**RBP-208 (RNA-binding protein 208), Oryza sativa**

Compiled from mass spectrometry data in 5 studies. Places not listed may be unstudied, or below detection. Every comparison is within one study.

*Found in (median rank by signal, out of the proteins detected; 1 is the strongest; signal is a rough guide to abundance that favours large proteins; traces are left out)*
leaf (Oryza sativa with Magnaporthe oryzae) [rank 650 of 2300 (1 study)]
shoot [rank 1600 of 4300 (1 study)]
shoot (Oryza sativa with Rhizoctonia solani) [rank 1700 of 4300 (1 study)]
leaf [rank 2400 of 4500 (4 studies, 820 to 5200)]